== RUSF1 (RUS family member 1) in Sus scrofa ==

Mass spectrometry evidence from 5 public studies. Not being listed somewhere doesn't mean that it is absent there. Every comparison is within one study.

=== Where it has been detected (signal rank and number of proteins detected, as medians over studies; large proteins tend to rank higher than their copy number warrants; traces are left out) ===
• pancreas: rank 2900 of 6500 (2 studies, 2400 to 3400)
• liver: rank 3500 of 5600 (1 study)
• anterior pituitary cells: rank 3800 of 6400 (1 study)
• pancreatic ductal organoids: rank 4300 of 8300 (1 study)